# Oryza sativa Os06g0192100 protein (Os06g0192100)

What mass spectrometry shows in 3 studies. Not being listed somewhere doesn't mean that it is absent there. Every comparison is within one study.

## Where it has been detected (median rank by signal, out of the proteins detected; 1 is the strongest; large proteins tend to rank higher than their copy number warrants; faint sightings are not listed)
- shoot (Oryza sativa with Rhizoctonia solani)  no. 2000 of 4300 (1 study)
- shoot  no. 2100 of 4300 (1 study)
- leaf  no. 3800 of 8200 (2 studies, 2600 to 5100)